# RGN – Regucalcin, Macaca fascicularis [Q2PFX5]

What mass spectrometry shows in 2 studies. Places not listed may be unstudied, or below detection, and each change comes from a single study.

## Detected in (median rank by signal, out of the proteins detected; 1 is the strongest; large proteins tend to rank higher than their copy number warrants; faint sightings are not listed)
spinal cord; rank 1500 of 5200 (1 study)
cerebral cortex; rank 2700 of 5300 (1 study)

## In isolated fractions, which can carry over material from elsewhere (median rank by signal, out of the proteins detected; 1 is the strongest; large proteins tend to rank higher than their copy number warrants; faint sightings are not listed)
cerebral cortex, synaptosomes; rank 1100 of 7900 (1 study)